== S100A16 (Protein S100), Chlorocebus sabaeus ==

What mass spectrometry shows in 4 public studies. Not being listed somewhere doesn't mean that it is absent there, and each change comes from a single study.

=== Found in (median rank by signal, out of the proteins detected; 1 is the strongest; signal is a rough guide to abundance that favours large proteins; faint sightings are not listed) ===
- COS-7 cells | rank 1600 of 7900 (1 study)
- Vero E6 cells (Chlorocebus sabaeus with Severe acute respiratory syndrome coronavirus 2) | rank 2300 of 4400 (3 studies, 2100 to 3400)
- Vero E6 cells | rank 3200 of 6100 (1 study)